# LEU42 2-isopropylmalate synthase, Candida albicans [A0A1D8PIF8]

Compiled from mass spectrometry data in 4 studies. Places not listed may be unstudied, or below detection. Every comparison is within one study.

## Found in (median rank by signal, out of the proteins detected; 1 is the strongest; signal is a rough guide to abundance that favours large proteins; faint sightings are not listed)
  cultured cells: rank 810 of 3600 (3 studies, 450 to 860)
  bone marrow-derived macrophages (Mus musculus with Candida albicans): rank 1600 of 9300 (1 study)

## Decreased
  Spider medium vs YNB minimal medium — Candida albicans SC5314 cells — 1.5× (n=4)